Title: Homo sapiens NCK-interacting protein with SH3 domain (NCKIPSD) (entries 1 to 192 of 385)

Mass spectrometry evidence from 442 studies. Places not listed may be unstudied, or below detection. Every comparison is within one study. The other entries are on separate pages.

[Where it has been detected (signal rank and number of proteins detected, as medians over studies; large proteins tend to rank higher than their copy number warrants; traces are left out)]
CA1 region of hippocampus  no. 780 of 5300 (1 study)
perirhinal cortex  no. 830 of 4900 (1 study)
entorhinal cortex  no. 890 of 4800 (1 study)
premotor cortex  no. 810 of 3700 (1 study)
temporal cortex  no. 970 of 4800 (2 studies, 870 to 1100)
platelets  no. 810 of 3300 (6 studies, 560 to 1100)
blood platelets  no. 800 of 2600 (4 studies, 650 to 900)
hippocampus  no. 1200 of 4800 (3 studies, 880 to 1900)
OV81.2 cells  no. 1700 of 7200 (1 study)
sensorimotor cortex  no. 1100 of 3200 (1 study)
cerebral cortex  no. 1500 of 5500 (5 studies, 1300 to 3700)
prefrontal cortex  no. 1500 of 5000 (2 studies, 970 to 1900)
middle temporal gyrus  no. 1200 of 3200 (1 study)
occipital cortex  no. 1400 of 3800 (1 study)
cerebellum  no. 1400 of 3500 (2 studies, 1300 to 1600)
dentate gyrus  no. 1700 of 4900 (1 study)
brain  no. 1600 of 4500 (4 studies, 1500 to 2100)
Purkinje cells  no. 1500 of 3400 (1 study)
LM2 cells  no. 2200 of 7400 (1 study)
substantia nigra  no. 1900 of 5000 (2 studies, 1000 to 2800)
glioma stem cells  no. 2000 of 5300 (2 studies, 1700 to 2300)
white matter  no. 2000 of 5200 (2 studies)
GP2d cells  no. 2200 of 6200 (1 study)
parietal cortex  no. 1700 of 3700 (1 study)
HCCLM3 cells  no. 2200 of 5800 (1 study)
jejunal enteroids  no. 2300 of 6700 (1 study)
SaOS-2 cells  no. 2400 of 7000 (1 study)
SK-MEL-28 cells  no. 3100 of 11000 (1 study)
NCI-H1975 cells  no. 2600 of 7900 (1 study)
OVCAR-3 cells  no. 2800 of 8700 (2 studies, 2200 to 3400)
SNU-423 cells  no. 2500 of 6600 (1 study)
LS180 cells  no. 3200 of 11000 (1 study)
temporal lobe  no. 1900 of 3800 (1 study)
1BR3-hTERT cells  no. 2700 of 7400 (1 study)
articular chondrocytes  no. 2700 of 7200 (1 study)
pancreatic β-like cell spheroids  no. 1600 of 2400 (1 study)
intestinal epithelial cell monolayers  no. 2400 of 5500 (1 study)
PEO1 cells  no. 2600 of 6300 (1 study)
DU145 cells  no. 2600 of 6200 (2 studies, 1600 to 3600)
T cells  no. 2200 of 4400 (1 study)
motor cortex  no. 1900 of 3000 (1 study)
myocardium  no. 2600 of 6000 (1 study)
germinal vesicle oocytes  no. 2700 of 6000 (1 study)
Merkel cell carcinoma xenograft tumor (Homo sapiens with Mus musculus)  no. 3600 of 11000 (1 study)
frontal cortex  no. 2200 of 3900 (4 studies, 980 to 3100)
KBM-7 cells  no. 3000 of 7500 (1 study)
lymphoma cell lines  no. 3400 of 9100 (1 study)
pancreatic stellate cells  no. 2300 of 4200 (1 study)
liver sinusoidal endothelial cells  no. 3000 of 6800 (1 study)
OV231 cells  no. 3000 of 7200 (1 study)
high-grade glioma  no. 2400 of 4600 (1 study)
colon mucosa  no. 2500 of 4900 (1 study)
BLM cells  no. 3200 of 7700 (1 study)
SNU-C5 cells (Homo sapiens with Escherichia coli)  no. 3500 of 9100 (1 study)
pancreatic islets  no. 3100 of 6900 (1 study)
brainstem  no. 2300 of 4000 (1 study)
enteroids  no. 2900 of 6300 (1 study)
MRC-5 cells  no. 2900 of 5900 (1 study)
HEK293T cells  no. 3000 of 6700 (24 studies, middle half 2700 to 3400)
Ramos cells  no. 3100 of 6700 (2 studies, 2000 to 4100)
CD8+ T cells  no. 2000 of 2900 (1 study)
MRC-5 cells (Homo sapiens with Simian adenovirus Y25 with Severe acute respiratory syndrome coronavirus 2)  no. 2900 of 5900 (1 study)
hTERT RPE-1 cells  no. 3300 of 7800 (2 studies, 2500 to 4100)
thoracic aorta  no. 3100 of 6800 (1 study)
cervical squamous cell carcinoma cells  no. 3000 of 6300 (1 study)
iPSC-derived cardiomyocytes  no. 3600 of 8800 (2 studies, 3300 to 3800)
peripheral blood mononuclear cells  no. 3100 of 6500 (2 studies, 2800 to 3300)
kidney  no. 2700 of 5200 (2 studies, 2400 to 3000)
skin  no. 2700 of 5000 (2 studies, 2300 to 3200)
HMC3 cells  no. 3500 of 8100 (2 studies, 2500 to 4400)
adrenal gland  no. 3200 of 6900 (2 studies, 2700 to 3700)
placenta barrier model  no. 3300 of 7000 (1 study)
subcutaneous adipose tissue  no. 2400 of 3900 (1 study)
DKFZ-BT40 cells  no. 2900 of 5600 (1 study)
glioblastoma stem cells  no. 2300 of 3400 (1 study)
blood  no. 2300 of 3400 (1 study)
kidney cortex  no. 3100 of 6200 (1 study)
SK-MEL-147 cells  no. 3500 of 8000 (1 study)
breast  no. 3400 of 7300 (1 study)
BT-474 cells  no. 3400 of 7300 (2 studies, 3000 to 3800)
DLD-1 cells  no. 3500 of 7800 (4 studies, 1800 to 5800)
HEK293T cells (Homo sapiens with Severe acute respiratory syndrome coronavirus 2)  no. 2900 of 5200 (1 study)
MV4-11 cells  no. 3300 of 6700 (5 studies, 1900 to 4900)
1321N1 cells  no. 4100 of 11000 (1 study)
SNU-C5 cells  no. 3600 of 8000 (1 study)
Hep3B2.1-7 cells  no. 3200 of 6600 (1 study)
limbal epithelial stem cells  no. 2600 of 4100 (1 study)
olfactory bulb  no. 2300 of 3300 (1 study)
AML cells  no. 3200 of 6200 (2 studies, 3000 to 3300)
LP-1 cells  no. 3600 of 8100 (1 study)
Huh7 cells (Homo sapiens with MERS coronavirus)  no. 3300 of 6900 (1 study)
Hs 578T cells  no. 3000 of 5500 (1 study)
iPSC-derived microglia  no. 3300 of 6700 (2 studies, 3000 to 3600)
D283 Med cells  no. 4000 of 9600 (1 study)
iPSC-derived retinal pigment epithelium  no. 3600 of 7600 (1 study)
BJ-5ta cells  no. 3300 of 6400 (1 study)
trophectoderm-like cells  no. 3800 of 8600 (1 study)
glioblastoma cells  no. 3500 of 7200 (3 studies, 2400 to 3800)
colorectal cancer organoids  no. 3300 of 6300 (2 studies, 2900 to 3700)
pancreatic cancer cells  no. 3500 of 7000 (2 studies, 1800 to 5200)
T47D cells  no. 3000 of 5300 (2 studies, 2700 to 3300)
THP-1 cells  no. 3200 of 6100 (8 studies, middle half 2300 to 3600)
293T cells (Homo sapiens with Severe acute respiratory syndrome coronavirus 2)  no. 3600 of 7600 (1 study)
MOLM-13 cells  no. 3600 of 7600 (2 studies, 3600 to 3700)
prostate cancer cells  no. 4100 of 9600 (1 study)
interventricular septum  no. 3100 of 5400 (1 study)
HT-1080 cells  no. 3800 of 8200 (1 study)
induced pluripotent stem cells  no. 3700 of 7800 (12 studies, middle half 3600 to 4000)
293T cells  no. 3700 of 7600 (1 study)
urothelial tumor cells  no. 2600 of 3700 (1 study)
LPS141 cells  no. 3400 of 6600 (1 study)
2-cell embryo  no. 3300 of 6100 (1 study)
LX-2 cells  no. 3600 of 7300 (2 studies, 3300 to 4000)
HBEC3-KT cells  no. 2900 of 4600 (1 study)
SK-MEL-2 cells  no. 3400 of 6600 (1 study)
EGI-1 cells  no. 3300 of 5800 (1 study)
occipital artery  no. 2800 of 4200 (1 study)
renal proximal tubular epithelial cells  no. 3500 of 6400 (1 study)
IMR-90 cells  no. 3700 of 7500 (1 study)
skin fibroblasts  no. 3700 of 7300 (2 studies, 3700 to 3800)
QBI-293 cells  no. 3600 of 7000 (1 study)
right atrial appendage  no. 2700 of 3900 (1 study)
NCI-H2030 cells  no. 3300 of 5600 (2 studies, 3200 to 3300)
embryoid bodies  no. 3700 of 7200 (1 study)
cultured adipocytes  no. 3400 of 6000 (1 study)
renal proximal tubular epithelial cells (Homo sapiens with BK polyomavirus)  no. 3500 of 6400 (1 study)
induced neurons  no. 3800 of 7600 (1 study)
NCI-H1568 cells  no. 3700 of 7200 (1 study)
LM3 cells  no. 3200 of 5300 (1 study)
intestinal organoid monolayers (Homo sapiens with microbial community)  no. 3500 of 6300 (1 study)
MEG-01 cells  no. 3800 of 7300 (2 studies, 3000 to 4500)
hepatic stellate cells  no. 3500 of 6400 (1 study)
HUVEC  no. 4100 of 8500 (3 studies, 3900 to 5600)
cultured cancer cells  no. 4000 of 8300 (1 study)
EA.hy926 cells  no. 3900 of 7900 (2 studies, 3300 to 4600)
gingival fibroblasts (Homo sapiens with Human alphaherpesvirus 1)  no. 3200 of 5200 (1 study)
MDA-MB-231 cells  no. 3500 of 6400 (10 studies, middle half 3100 to 4100)
A549 cells  no. 4000 of 7900 (5 studies, 1600 to 4800)
medulloblastoma tumor  no. 4100 of 8300 (1 study)
melanoma cells  no. 3800 of 7400 (1 study)
carotid atherosclerotic plaque  no. 3000 of 4400 (1 study)
Flp-In T-REx 293 cells  no. 4100 of 8300 (1 study)
PSN1 cells  no. 4200 of 8900 (1 study)
iPSC-derived cardiomyocyte differentiation culture  no. 3000 of 4400 (1 study)
OVCAR-8 cells  no. 3600 of 6300 (2 studies, 3600 to 3700)
HepG2 cells  no. 4100 of 8000 (10 studies, middle half 3500 to 4600)
NALM-6 cells  no. 4100 of 8100 (1 study)
HT-29 cells  no. 4400 of 9400 (2 studies, 3900 to 5000)
induced hepatocytes  no. 3500 of 5900 (1 study)
lung  no. 4500 of 9800 (2 studies, 4400 to 4600)
MFM223 and MDA-MB-231 cells  no. 3800 of 6900 (1 study)
Mono-Mac-6 cells  no. 3500 of 6000 (1 study)
hESC-derived organoids  no. 3900 of 7200 (1 study)
THP-1 macrophages (Homo sapiens with Vaccinia virus)  no. 3900 of 7200 (1 study)
MCF10A cells  no. 4200 of 8400 (2 studies, 4100 to 4300)
THP-1 macrophages  no. 3400 of 5500 (5 studies, 1600 to 3900)
ARPE-19 cells  no. 4200 of 8300 (1 study)
U2OS cells  no. 4000 of 7700 (6 studies, 3100 to 4400)
PC-3 cells  no. 3900 of 7200 (4 studies, 3700 to 4300)
A2780 cells  no. 4000 of 7600 (2 studies, 3900 to 4200)
TIG-3 cells  no. 3800 of 6700 (1 study)
BT-549 cells  no. 3600 of 6100 (2 studies, 2700 to 4500)
A375 cells  no. 3700 of 6200 (7 studies, 3200 to 5200)
HCT116 cells  no. 4100 of 7800 (9 studies, middle half 3700 to 5100)
HUVEC-CS cells  no. 3600 of 5900 (1 study)
H9 embryonic stem cells  no. 3100 of 4600 (1 study)
MDA-MB-468 cells  no. 4400 of 8800 (2 studies, 4300 to 4400)
HEK293 cells  no. 4100 of 7700 (18 studies, middle half 3800 to 4300)
EBC-1 cells  no. 3900 of 7100 (1 study)
LS1034 cells  no. 4200 of 7900 (1 study)
dermal fibroblasts  no. 3500 of 5700 (3 studies, 2900 to 5200)
pancreatic neuroendocrine neoplasm  no. 3900 of 7000 (1 study)
22Rv1 cells  no. 3600 of 6000 (3 studies, 2600 to 3900)
pericytes  no. 3800 of 6500 (1 study)
H441 cells  no. 4200 of 7700 (2 studies, 3900 to 4400)
Huh7 cells  no. 4100 of 7600 (5 studies, 3500 to 4300)
Jurkat cells  no. 4100 of 7500 (8 studies, middle half 3600 to 4600)
kidney tubular epithelial cells  no. 4500 of 9200 (1 study)
SIG-M5 cells  no. 3600 of 5800 (1 study)
JJN-3 cells  no. 4400 of 8400 (1 study)
SUM159PT cells  no. 3900 of 6800 (2 studies, 3100 to 4800)
cortical organoids  no. 3400 of 4900 (1 study)
OCI-Ly1 cells  no. 4300 of 7900 (1 study)
MCF7 cells  no. 4200 of 7600 (8 studies, middle half 3300 to 4500)
HPAC cells  no. 3800 of 6100 (1 study)
OPM-2 cells  no. 4300 of 8100 (1 study)
RKO cells  no. 4100 of 7300 (2 studies, 3500 to 4700)
HFFF-TERT fibroblasts (Homo sapiens with human cytomegalovirus)  no. 4100 of 7300 (1 study)
Huh7 cells (Homo sapiens with Severe acute respiratory syndrome coronavirus 2)  no. 4200 of 7600 (1 study)
cerebral organoids  no. 4000 of 6800 (3 studies, 3900 to 5300)
NCI-H292 cells  no. 3700 of 6000 (1 study)
colorectal tumor  no. 4400 of 8000 (2 studies, 2200 to 6500)